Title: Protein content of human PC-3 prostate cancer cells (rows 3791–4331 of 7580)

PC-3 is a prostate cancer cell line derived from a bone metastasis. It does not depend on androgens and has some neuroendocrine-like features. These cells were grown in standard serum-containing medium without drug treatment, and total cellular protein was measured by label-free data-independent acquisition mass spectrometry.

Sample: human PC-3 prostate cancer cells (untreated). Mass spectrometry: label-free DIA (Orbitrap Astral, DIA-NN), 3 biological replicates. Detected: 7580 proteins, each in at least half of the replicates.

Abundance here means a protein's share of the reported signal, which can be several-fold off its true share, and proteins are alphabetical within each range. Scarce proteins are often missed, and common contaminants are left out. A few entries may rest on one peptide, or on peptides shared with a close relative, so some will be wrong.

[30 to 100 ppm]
gene	protein_name
AAK1/BMP2K	AP2-associated protein kinase 1
AARS2	Alanine--tRNA ligase, mitochondrial
AASS	Alpha-aminoadipic semialdehyde synthase, mitochondrial
ABHD12	Lysophosphatidylserine lipase ABHD12
ACOT8	Acyl-coenzyme A thioesterase 8
ACTR10	Actin-related protein 10
ADGRF1	Adhesion G-protein coupled receptor F1
AFG2B	ATPase family gene 2 protein homolog B
AHCYL2	Adenosylhomocysteinase 3
AKAP13	A-kinase anchor protein 13
AKR1E2	1,5-anhydro-D-fructose reductase
ALAD	Delta-aminolevulinic acid dehydratase
AMACR	Alpha-methylacyl-CoA racemase
ANAPC16	Anaphase-promoting complex subunit 16
ANKFY1	Rabankyrin-5
ANKRD28/ANKRD44	Serine/threonine-protein phosphatase 6 regulatory ankyrin repeat subunit A
ANO10	Anoctamin-10
AP2A2	AP-2 complex subunit alpha-2
AP5Z1	AP-5 complex subunit zeta-1
ARAF	Serine/threonine-protein kinase A-Raf
ARFGAP2	ADP-ribosylation factor GTPase-activating protein 2
ARFGAP3	ADP-ribosylation factor GTPase-activating protein 3
ARHGAP35	Rho GTPase-activating protein 35
ARHGAP5	Rho GTPase-activating protein 5
ARL6IP1	ADP-ribosylation factor-like protein 6-interacting protein 1
ASDURF	ASNSD1 upstream open reading frame protein
ATG16L1	Autophagy-related protein 16-1
ATM	Serine-protein kinase ATM
ATP6V1D	V-type proton ATPase subunit D
B3GAT3/B3GAT2	Galactosylgalactosylxylosylprotein 3-beta-glucuronosyltransferase 3
B7Z481	cDNA FLJ54018, highly similar to PDZ and LIM domain protein 5
BBS7	BBSome complex member BBS7
BBX	HMG box transcription factor BBX
BCKDHA	2-oxoisovalerate dehydrogenase subunit alpha, mitochondrial
BCL2L1	Bcl-2-like protein 1
BCL2L13	Bcl-2-like protein 13
BET1L	BET1-like protein
BIRC6	Dual E2 ubiquitin-conjugating enzyme/E3 ubiquitin-protein ligase BIRC6
BLOC1S1	Biogenesis of lysosome-related organelles complex 1 subunit 1
BNIP2	BCL2/adenovirus E1B 19 kDa protein-interacting protein 2
BTAF1	TATA-binding protein-associated factor 172
C1orf122	Uncharacterized protein C1orf122
C2orf49	Ashwin
CA12	Carbonic anhydrase 12
CA5B	Carbonic anhydrase 5B, mitochondrial
CACNA2D1	Voltage-dependent calcium channel subunit alpha-2/delta-1
CAMSAP1	Calmodulin-regulated spectrin-associated protein 1
CARMIL2	Capping protein, Arp2/3 and myosin-I linker protein 2
CASP3	Caspase-3
CBLL1	E3 ubiquitin-protein ligase Hakai
CCDC127	Coiled-coil domain-containing protein 127
CCDC134	Coiled-coil domain-containing protein 134
CCDC22	Coiled-coil domain-containing protein 22
CD151	CD151 antigen
CDC16	Cell division cycle protein 16 homolog
CDC37	Hsp90 co-chaperone Cdc37
CDC42EP4	Cdc42 effector protein 4
CDK5RAP1	Mitochondrial tRNA methylthiotransferase CDK5RAP1
CDKN2AIPNL	CDKN2AIP N-terminal-like protein
CEBPB	CCAAT/enhancer-binding protein beta
CENPC	Centromere protein C
CEP97	Centrosomal protein of 97 kDa
CERT1	Ceramide transfer protein
CFAP45	Cilia- and flagella-associated protein 45
CGAS	Cyclic GMP-AMP synthase
CHKA	Choline kinase alpha
CHML	Rab proteins geranylgeranyltransferase component A 2
CHTF18	Chromosome transmission fidelity protein 18 homolog
CHURC1	Protein Churchill
CLPTM1	Putative lipid scramblase CLPTM1
CLPTM1L	Lipid scramblase CLPTM1L
CNOT11	CCR4-NOT transcription complex subunit 11
CNOT7	CCR4-NOT transcription complex subunit 7
COIL	Coilin
COMMD1	COMM domain-containing protein 1
COMMD8	COMM domain-containing protein 8
CPS1	Carbamoyl-phosphate synthase [ammonia], mitochondrial
CRTC1	CREB-regulated transcription coactivator 1
CSNK1D/CSNK1E	Casein kinase I isoform delta
CTH	Cystathionine gamma-lyase
CTU2	Cytoplasmic tRNA 2-thiolation protein 2
CUSTOS	Protein CUSTOS
CYTB	Cytochrome b
DAB2	Disabled homolog 2
DCAF8	DDB1- and CUL4-associated factor 8
DCBLD2	Discoidin, CUB and LCCL domain-containing protein 2
DDRGK1	DDRGK domain-containing protein 1
DERL2	Derlin-2
DGKE	Diacylglycerol kinase epsilon
DHPS	Deoxyhypusine synthase
DHRS7B	Dehydrogenase/reductase SDR family member 7B
DHX33	ATP-dependent RNA helicase DHX33
DIP2B	Disco-interacting protein 2 homolog B
DLG5	Disks large homolog 5
DMAC2	Distal membrane-arm assembly complex protein 2
DNAAF10	Dynein axonemal assembly factor 10
DNAAF2	Protein kintoun
DNAJC17	DnaJ homolog subfamily C member 17
DPCD	Protein DPCD
DSCC1	Sister chromatid cohesion protein DCC1
DSN1	Kinetochore-associated protein DSN1 homolog
DYNC2H1	Cytoplasmic dynein 2 heavy chain 1
EFL1	Elongation factor-like GTPase 1
EGLN1	Egl nine homolog 1
EHBP1	EH domain-binding protein 1
ELMO2	Engulfment and cell motility protein 2
ELOVL1	Very long chain fatty acid elongase 1
ELP4	Elongator complex protein 4
ELP5	Elongator complex protein 5
EMC3	ER membrane protein complex subunit 3
EP300	Histone acetyltransferase p300
EP400	E1A-binding protein p400
ERAP1	Endoplasmic reticulum aminopeptidase 1
ETV5	ETS translocation variant 5
EXOC2	Exocyst complex component 2
EXTL2	Exostosin-like 2
FAM174A	Membrane protein FAM174A
FAM177A1	Protein FAM177A1
FAM83H	Protein FAM83H
FANCL	E3 ubiquitin-protein ligase FANCL
FARS2	Phenylalanine--tRNA ligase, mitochondrial
FERMT1	Fermitin family homolog 1
FOXK2	Forkhead box protein K2
FRA10AC1	Protein FRA10AC1
GALNT7	N-acetylgalactosaminyltransferase 7
GBF1	Golgi-specific brefeldin A-resistance guanine nucleotide exchange factor 1
GCC2	GRIP and coiled-coil domain-containing protein 2
GCSH	Glycine cleavage system H protein, mitochondrial
GEMIN8	Gem-associated protein 8
GID8	Glucose-induced degradation protein 8 homolog
GM2A	Ganglioside GM2 activator
GNB1L	Guanine nucleotide-binding protein subunit beta-like protein 1
GPATCH11	G patch domain-containing protein 11
GPATCH4	G patch domain-containing protein 4
GPN1	GPN-loop GTPase 1
GSTT1	Glutathione S-transferase theta-1
GTPBP10	GTP-binding protein 10
H1-10	Histone H1.10
HAUS8	HAUS augmin-like complex subunit 8
HBS1L	HBS1-like protein
HIP1R	Huntingtin-interacting protein 1-related protein
HOOK1	Protein Hook homolog 1
HPS6	BLOC-2 complex member HPS6
IFIT2	Interferon-induced protein with tetratricopeptide repeats 2
IKBKG	NF-kappa-B essential modulator
INPP4A	Inositol polyphosphate-4-phosphatase type I A
INTS12	Integrator complex subunit 12
IPO9	Importin-9
IREB2	Iron-responsive element-binding protein 2
ISCA1	Iron-sulfur cluster assembly 1 homolog, mitochondrial
ISG20L2	Interferon-stimulated 20 kDa exonuclease-like 2
ITFG1	T-cell immunomodulatory protein
ITPRID2	Protein ITPRID2
ITSN1	Intersectin-1
ITSN2	Intersectin-2
KATNA1	Katanin p60 ATPase-containing subunit A1
KCNAB2	Voltage-gated potassium channel subunit beta-2
KCTD10	BTB/POZ domain-containing adapter for CUL3-mediated RhoA degradation protein 3
KIAA2013	Uncharacterized protein KIAA2013
KIF11	Kinesin-like protein KIF11
KIF1C	Kinesin-like protein KIF1C
KIF2C	Kinesin-like protein KIF2C
KIF3B	Kinesin-like protein KIF3B
KNSTRN	Small kinetochore-associated protein
LENG9	Leukocyte receptor cluster member 9
LMF2	Lipase maturation factor 2
LPCAT3	Lysophospholipid acyltransferase 5
LRCH2	Leucine-rich repeat and calponin homology domain-containing protein 2
LRCH4	Leucine-rich repeat and calponin homology domain-containing protein 4
LRRC57	Leucine-rich repeat-containing protein 57
LRRFIP2	Leucine-rich repeat flightless-interacting protein 2
LYSMD1/LYSMD2	LysM and putative peptidoglycan-binding domain-containing protein 1
LZTFL1	Leucine zipper transcription factor-like protein 1
MAF1	Repressor of RNA polymerase III transcription MAF1 homolog
MAP4K5	Mitogen-activated protein kinase kinase kinase kinase 5
MAPRE2	Microtubule-associated protein RP/EB family member 2
MBLAC1	Metallo-beta-lactamase domain-containing protein 1
MCL1	Induced myeloid leukemia cell differentiation protein Mcl-1
MCU	Calcium uniporter protein, mitochondrial
MECP2	Methyl-CpG-binding protein 2
MED12	Mediator of RNA polymerase II transcription subunit 12
MED15	Mediator of RNA polymerase II transcription subunit 15
MED24	Mediator of RNA polymerase II transcription subunit 24
MED28	Mediator of RNA polymerase II transcription subunit 28
MED29	Mediator of RNA polymerase II transcription subunit 29
MED9	Mediator of RNA polymerase II transcription subunit 9
METTL5	rRNA N(6)-adenosine-methyltransferase METTL5
MFSD1	Lysosomal dipeptide transporter MFSD1
MGMT	Methylated-DNA--protein-cysteine methyltransferase
MIB1	E3 ubiquitin-protein ligase MIB1
MLF2	Myeloid leukemia factor 2
MLLT1	Protein ENL
MNAT1	CDK-activating kinase assembly factor MAT1
MPDU1	Mannose-P-dolichol utilization defect 1 protein
MPI	Mannose-6-phosphate isomerase
MPLKIP	M-phase-specific PLK1-interacting protein
MRFAP1	MORF4 family-associated protein 1
MRNIP	MRN complex-interacting protein
MTCL2	Microtubule cross-linking factor 2
MTERF3	Transcription termination factor 3, mitochondrial
MTMR1	Phosphatidylinositol-3-phosphate phosphatase MTMR1
MTPAP	Poly(A) RNA polymerase, mitochondrial
MXRA7	Matrix remodeling associated 7
MYO15A	Unconventional myosin-XV
MYOCD/MRTFA/MRTFB	Myocardin
NAA30	N-alpha-acetyltransferase 30
NADK2	NAD kinase 2, mitochondrial
NCBP2AS2	Protein NCBP2AS2
NDUFAF7	Protein arginine methyltransferase NDUFAF7, mitochondrial
NECAP1	Adaptin ear-binding coat-associated protein 1
NECAP2	Adaptin ear-binding coat-associated protein 2
NEK9	Serine/threonine-protein kinase Nek9
NGEF	Ephexin-1
NME4	Nucleoside diphosphate kinase, mitochondrial
NMI	N-myc-interactor
NQO2	Ribosyldihydronicotinamide dehydrogenase [quinone]
NR2F1/NR2F2	COUP transcription factor 1
NSMCE3	Non-structural maintenance of chromosomes element 3 homolog
NUDT10/NUDT11	Diphosphoinositol polyphosphate phosphohydrolase 3-alpha
NUDT16	U8 snoRNA-decapping enzyme
OBSL1	Obscurin-like protein 1
OPA3	Optic atrophy 3 protein
ORC4	Origin recognition complex subunit 4
OSBPL10	Oxysterol-binding protein-related protein 10
OSTC	Oligosaccharyltransferase complex subunit OSTC
OXLD1	Oxidoreductase-like domain-containing protein 1
PACS1	Phosphofurin acidic cluster sorting protein 1
PAK4	Serine/threonine-protein kinase PAK 4
PANK4	4'-phosphopantetheine phosphatase
PARL	Presenilin-associated rhomboid-like protein, mitochondrial
PBRM1	Protein polybromo-1
PCCA	Propionyl-CoA carboxylase alpha chain, mitochondrial
PCF11	Pre-mRNA cleavage complex 2 protein Pcf11
PCID2	PCI domain-containing protein 2
PDCD2L	Programmed cell death protein 2-like
PDE6D	Retinal rod rhodopsin-sensitive cGMP 3',5'-cyclic phosphodiesterase subunit delta
PDF	Peptide deformylase, mitochondrial
PDP1	[Pyruvate dehydrogenase [acetyl-transferring]]-phosphatase 1, mitochondrial
PDS5B	Sister chromatid cohesion protein PDS5 homolog B
PDSS2	All trans-polyprenyl-diphosphate synthase PDSS2
PEX13	Peroxisomal membrane protein PEX13
PGGT1B	Geranylgeranyl transferase type-1 subunit beta
PGK2	Phosphoglycerate kinase 2
PHKA2	Phosphorylase b kinase regulatory subunit alpha, liver isoform
PHKB	Phosphorylase b kinase regulatory subunit beta
PHLDA1	Pleckstrin homology-like domain family A member 1
PHYH	Phytanoyl-CoA dioxygenase, peroxisomal
PIK3R2	Phosphatidylinositol 3-kinase regulatory subunit beta
PIP4K2A/PIP4K2B	Phosphatidylinositol 5-phosphate 4-kinase type-2 alpha
PIP4P2	Type 2 phosphatidylinositol 4,5-bisphosphate 4-phosphatase
PKP1	Plakophilin-1
PLEK2	Pleckstrin-2
PNO1	RNA-binding protein PNO1
POGZ	Pogo transposable element with ZNF domain
POLD3	DNA polymerase delta subunit 3
POLD4	DNA polymerase delta subunit 4
POLR2J/POLR2J3/POLR2J2	DNA-directed RNA polymerase II subunit RPB11-a
POLR3B	DNA-directed RNA polymerase III subunit RPC2
POLR3H	DNA-directed RNA polymerase III subunit RPC8
POMP	Proteasome maturation protein
PPDPF	Pancreatic progenitor cell differentiation and proliferation factor
PPIL4	Peptidyl-prolyl cis-trans isomerase-like 4
PPP1R13B	Apoptosis-stimulating of p53 protein 1
PPP4R2	Serine/threonine-protein phosphatase 4 regulatory subunit 2
PPP6R2	Serine/threonine-protein phosphatase 6 regulatory subunit 2
PRCP	Lysosomal Pro-X carboxypeptidase
PRKCD	Protein kinase C delta type
PRKRIP1	PRKR-interacting protein 1
PSEN1	Presenilin-1
PTGR2	Prostaglandin reductase 2
PTPN12	Tyrosine-protein phosphatase non-receptor type 12
PTPN14	Tyrosine-protein phosphatase non-receptor type 14
PTPN23	Tyrosine-protein phosphatase non-receptor type 23
PXK	PX domain-containing protein kinase-like protein
Q7L7W2	Serine/threonine-protein phosphatase 2A 56 kDa regulatory subunit
RAB13	Ras-related protein Rab-13
RAB32	Ras-related protein Rab-32
RABGEF1	Rab5 GDP/GTP exchange factor
RAD51	DNA repair protein RAD51 homolog 1
RBCK1	RanBP-type and C3HC4-type zinc finger-containing protein 1
RBKS	Ribokinase
RBM34	RNA-binding protein 34
RBM6	RNA-binding protein 6
RFX1/RFX2/RFX3	MHC class II regulatory factor RFX1
RILPL1	RILP-like protein 1
RING1	E3 ubiquitin-protein ligase RING1
RIPK2	Receptor-interacting serine/threonine-protein kinase 2
RNASEH2B	Ribonuclease H2 subunit B
RNGTT	mRNA-capping enzyme
RPP40	Ribonuclease P protein subunit p40
RPS6KA5	Ribosomal protein S6 kinase alpha-5
RRM2	Ribonucleoside-diphosphate reductase subunit M2
RRP36	Ribosomal RNA processing protein 36 homolog
RUFY1	RUN and FYVE domain-containing protein 1
RXRA/RXRB/RXRG	Retinoic acid receptor RXR-alpha
SAP130	Histone deacetylase complex subunit SAP130
SAPCD2	Suppressor APC domain-containing protein 2
SARS2	Serine--tRNA ligase, mitochondrial
SCAMP2	Secretory carrier-associated membrane protein 2
SCD5	Stearoyl-CoA desaturase 5
SCYL1	N-terminal kinase-like protein
SDF2	Stromal cell-derived factor 2
SDHAF2	Succinate dehydrogenase assembly factor 2, mitochondrial
SEC11C	Signal peptidase complex catalytic subunit SEC11C
SEC24B	Protein transport protein Sec24B
SEC24D	Protein transport protein Sec24D
SELENOK	Selenoprotein K
SETDB1	Histone-lysine N-methyltransferase SETDB1
SGPP1	Sphingosine-1-phosphate phosphatase 1
SH3BP5L	SH3 domain-binding protein 5-like
SHMT1	Serine hydroxymethyltransferase, cytosolic
SIRPA/SIRPB1	Tyrosine-protein phosphatase non-receptor type substrate 1
SIRT2	NAD-dependent protein deacetylase sirtuin-2
SIRT5	NAD-dependent protein deacylase sirtuin-5, mitochondrial
SLC11A2	Natural resistance-associated macrophage protein 2
SLC25A17	Peroxisomal membrane protein PMP34
SLC25A29	Mitochondrial basic amino acids transporter
SLC25A32	Solute carrier family 25 member 32
SLC25A46	Mitochondrial outer membrane protein SLC25A46
SLC35F6	Solute carrier family 35 member F6
SLC44A1	Choline transporter-like protein 1
SLC4A7	Anion exchange protein
SLFN5	Schlafen family member 5
SMAD4	Mothers against decapentaplegic homolog 4
SMDT1	Essential MCU regulator, mitochondrial
SMG9	Nonsense-mediated mRNA decay factor SMG9
SMIM12	Small integral membrane protein 12
SMPD4	Sphingomyelin phosphodiesterase 4
SMYD5	Protein-lysine N-trimethyltransferase SMYD5
SNAPIN	SNARE-associated protein Snapin
SNRNP27	U4/U6.U5 small nuclear ribonucleoprotein 27 kDa protein
SNX18	Sorting nexin-18
SNX4	Sorting nexin-4
SPATA20	Spermatogenesis-associated protein 20
SPCS1	Signal peptidase complex subunit 1
SPG11	Spatacsin
SPTBN2	Spectrin beta chain, non-erythrocytic 2
SPTLC2	Serine palmitoyltransferase 2
SRBD1	S1 RNA-binding domain-containing protein 1
SRCAP	Helicase SRCAP
SRFBP1	Serum response factor-binding protein 1
SS18	Protein SSXT
SSH3	Protein phosphatase Slingshot homolog 3
ST3GAL4	CMP-N-acetylneuraminate-beta-galactosamide-alpha-2,3-sialyltransferase 4
STAM2	Signal transducing adapter molecule 2
STARD3	StAR related lipid transfer domain containing 3
STARD7	StAR-related lipid transfer protein 7, mitochondrial
STIM2	Stromal interaction molecule 2
STK3	Serine/threonine-protein kinase 3
STK32C	Serine/threonine-protein kinase 32C
STK38L	Serine/threonine-protein kinase 38-like
SYF2	Pre-mRNA-splicing factor SYF2
SYVN1	E3 ubiquitin-protein ligase synoviolin
TANC1	Protein TANC1
TAX1BP3	Tax1-binding protein 3
TBC1D10A	TBC1 domain family member 10A
TEAD1/TEAD4/TEAD2/…	Transcriptional enhancer factor TEF-1
TELO2	Telomere length regulation protein TEL2 homolog
TENM4	Teneurin-4
TFCP2	Alpha-globin transcription factor CP2
TLK2/TLK1	Serine/threonine-protein kinase tousled-like 2
TMED3	Transmembrane emp24 domain-containing protein 3
TMED8	Protein TMED8
TMEM65	Transmembrane protein 65
TMT1B	Thiol S-methyltransferase TMT1B
TNFAIP8	Tumor necrosis factor alpha-induced protein 8
TOE1	Target of EGR1 protein 1
TRAFD1	TRAF-type zinc finger domain-containing protein 1
TRAPPC12	Trafficking protein particle complex subunit 12
TRHDE	Thyrotropin-releasing hormone-degrading ectoenzyme
TRIAP1	TP53-regulated inhibitor of apoptosis 1
TRIM16/TRIM16L	Tripartite motif-containing protein 16
TRIM21	E3 ubiquitin-protein ligase TRIM21
TRIM32	E3 ubiquitin-protein ligase TRIM32
TRIT1	tRNA dimethylallyltransferase
TRMT11	tRNA (guanine(10)-N(2))-methyltransferase TRMT11
TRPS1	Zinc finger transcription factor Trps1
TRRAP	Transformation/transcription domain-associated protein
TTC39C	Tetratricopeptide repeat protein 39C
TTC9C	Tetratricopeptide repeat protein 9C
TTI1	TELO2-interacting protein 1 homolog
TUBGCP2	Gamma-tubulin complex component 2
TUT7	Terminal uridylyltransferase 7
TYMS	Thymidylate synthase
UBE2E3	Ubiquitin-conjugating enzyme E2 E3
UBE4B	Ubiquitin conjugation factor E4 B
UBR3	E3 ubiquitin-protein ligase UBR3
UBXN6	UBX domain-containing protein 6
UEVLD	Ubiquitin-conjugating enzyme E2 variant 3
UPF3B	Regulator of nonsense transcripts 3B
USP16	Ubiquitin carboxyl-terminal hydrolase 16
USP19	Ubiquitin carboxyl-terminal hydrolase 19
USP22	Ubiquitin carboxyl-terminal hydrolase 22
USP3	Ubiquitin carboxyl-terminal hydrolase 3
USP47	Ubiquitin carboxyl-terminal hydrolase 47
UTP11	Probable U3 small nucleolar RNA-associated protein 11
UTP25	U3 small nucleolar RNA-associated protein 25 homolog
UXT	Protein UXT
VPS11	Vacuolar protein sorting-associated protein 11 homolog
VPS37B	Vacuolar protein sorting-associated protein 37B
WDR11	WD repeat-containing protein 11
WDR48	WD repeat-containing protein 48
WDR55	WD repeat-containing protein 55
WDR75	WD repeat-containing protein 75
WDR81	WD repeat-containing protein 81
XPC	DNA repair protein complementing XP-C cells
XRCC4	DNA repair protein XRCC4
YIPF3	Protein YIPF3
YIPF6	Protein YIPF6
YRDC	Threonylcarbamoyl-AMP synthase
YTHDC2	3'-5' RNA helicase YTHDC2
YY2	Transcription factor YY2
ZC3H4	Zinc finger CCCH domain-containing protein 4
ZDHHC13	Palmitoyltransferase ZDHHC13
ZFAND5	AN1-type zinc finger protein 5
ZNF668	Zinc finger protein 668
ZWILCH	Protein zwilch homolog

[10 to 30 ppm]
gene_name	protein
ABHD5	1-acylglycerol-3-phosphate O-acyltransferase ABHD5
ADAM9	Disintegrin and metalloproteinase domain-containing protein 9
AIRIM	AFG2-interacting ribosome maturation factor
ARB2A	Cotranscriptional regulator ARB2A
ARFGEF3	Brefeldin A-inhibited guanine nucleotide-exchange protein 3
ASB6	Ankyrin repeat and SOCS box protein 6
ATF7	Cyclic AMP-dependent transcription factor ATF-7
ATP6V0A2	V-type proton ATPase 116 kDa subunit a 2
B4DUF1	1,4-alpha-glucan branching enzyme
BAG1	BAG family molecular chaperone regulator 1
BAG3	BAG cochaperone 3
BICD1	Protein bicaudal D homolog 1
BIN3	Bridging integrator 3
BPTF	Nucleosome-remodeling factor subunit BPTF
BRCC3	Lys-63-specific deubiquitinase BRCC36
CAPN7	Calpain-7
CCDC167	Coiled-coil domain-containing protein 167
CCDC39	Coiled-coil domain-containing protein 39
CCDC85C	Coiled-coil domain-containing protein 85C
CD70	CD70 antigen
CDK7	Cyclin-dependent kinase 7
CDKN1B	Cyclin-dependent kinase inhibitor 1B
CDYL	Chromodomain Y-like protein
CFAP298	Cilia- and flagella-associated protein 298
CHAF1B	Chromatin assembly factor 1 subunit B
CKM	Creatine kinase M-type
CNRIP1	CB1 cannabinoid receptor-interacting protein 1
CRADD	Death domain-containing protein CRADD
CRIPT	Cysteine-rich PDZ-binding protein
CTCF/CTCFL	Transcriptional repressor CTCF
DCXR	L-xylulose reductase
DDB2	DNA damage-binding protein 2
DHX37	Probable ATP-dependent RNA helicase DHX37
EPDR1	Mammalian ependymin-related protein 1
EPN2	Epsin-2
EPS8L2	Epidermal growth factor receptor kinase substrate 8-like protein 2
ERI1	3'-5' exoribonuclease 1
ESRP1/ESRP2	Epithelial splicing regulatory protein 1
EXOC6	Exocyst complex component 6
FANCI	Fanconi anemia group I protein
FRG1	Protein FRG1
FTSJ1	tRNA (cytidine(32)/guanosine(34)-2'-O)-methyltransferase
FYCO1	FYVE and coiled-coil domain-containing protein 1
GAK	Cyclin-G-associated kinase
GPN3	GPN-loop GTPase 3
GPR89A/GPR89B	Golgi pH regulator A
HCLS1	Hematopoietic lineage cell-specific protein
HDDC2	5'-deoxynucleotidase HDDC2
HINT3	Adenosine 5'-monophosphoramidase HINT3
INTS11	Integrator complex subunit 11
INTS13	Integrator complex subunit 13
IRAK4	Interleukin-1 receptor-associated kinase 4
KCT2	Keratinocyte-associated transmembrane protein 2
LAMTOR4	Ragulator complex protein LAMTOR4
MAP1A	Microtubule-associated protein 1A
MAP2K7	Dual specificity mitogen-activated protein kinase kinase 7
METTL9	Protein-L-histidine N-pros-methyltransferase
MLH1	DNA mismatch repair protein Mlh1
MOB2	MOB kinase activator 2
MOSPD2	Motile sperm domain-containing protein 2
MTA3	Metastasis-associated protein MTA3
MTMR2	Phosphatidylinositol-3,5-bisphosphate 3-phosphatase MTMR2
MYD88	Myeloid differentiation primary response protein MyD88
N4BP1	NEDD4-binding protein 1
NAA40	N-alpha-acetyltransferase 40
NCAPG2	Condensin-2 complex subunit G2
NRGN	Neurogranin
ORMDL1	ORM1-like protein 1
ORMDL2	ORM1-like protein 2
OSTM1	Osteopetrosis-associated transmembrane protein 1
OTULIN	Ubiquitin thioesterase otulin
PDE3B	cGMP-inhibited 3',5'-cyclic phosphodiesterase 3B
PEDS1	Plasmanylethanolamine desaturase 1
PEX5	Peroxisomal targeting signal 1 receptor
PIK3CB	Phosphatidylinositol 4,5-bisphosphate 3-kinase catalytic subunit beta isoform
PKN1	Serine/threonine-protein kinase N1
POLR1B	DNA-directed RNA polymerase I subunit RPA2
POMGNT2	Protein O-linked-mannose beta-1,4-N-acetylglucosaminyltransferase 2
POMK	Protein O-mannose kinase
POP4	Ribonuclease P protein subunit p29
PSMG3	Proteasome assembly chaperone 3
PTPRA	Receptor-type tyrosine-protein phosphatase alpha
RABEP2	Rab GTPase-binding effector protein 2
RANBP9	Ran-binding protein 9
REEP3	Receptor expression-enhancing protein 3
RHOT1	Mitochondrial Rho GTPase 1
RIPOR1	Rho family-interacting cell polarization regulator 1
RNF14	E3 ubiquitin-protein ligase RNF14
RPGRIP1L	Protein fantom
RSRC2	Arginine/serine-rich coiled-coil protein 2
SFT2D2	Vesicle transport protein SFT2B
SHOC2	Leucine-rich repeat protein SHOC-2
SLC20A1	Sodium-dependent phosphate transporter 1
SLC22A8	Organic anion transporter 3
SLC35A3	UDP-N-acetylglucosamine transporter
SPECC1L	Cytospin-A
SPG7	Mitochondrial inner membrane m-AAA protease component paraplegin
SPIRE1	Protein spire homolog 1
SRGAP1	SLIT-ROBO Rho GTPase-activating protein 1
STRN4	Striatin-4
SUCO	SUN domain-containing ossification factor
SYNGR1	Synaptogyrin-1
TAB1	TGF-beta-activated kinase 1 and MAP3K7-binding protein 1
TASOR	Protein TASOR
TCF12	Transcription factor 12
TCP1	T-complex protein 1 subunit alpha
THOC7	THO complex subunit 7
THTPA	Thiamine-triphosphatase
TLN2	Talin-2
TRABD	TraB domain-containing protein
TRIM24	Transcription intermediary factor 1-alpha
TRIP4	Activating signal cointegrator 1
UBTD2	Ubiquitin domain-containing protein 2
VPS50	Syndetin
WARS2	Tryptophan--tRNA ligase, mitochondrial
WDTC1	WD and tetratricopeptide repeats protein 1
WRAP53	Telomerase Cajal body protein 1
WTAP	Pre-mRNA-splicing regulator WTAP
XIAP	E3 ubiquitin-protein ligase XIAP
XYLB	Xylulose kinase
YJU2	Splicing factor YJU2
ZFP91	E3 ubiquitin-protein ligase ZFP91
ZMYM4	Zinc finger MYM-type protein 4
ZSWIM8	Zinc finger SWIM domain-containing protein 8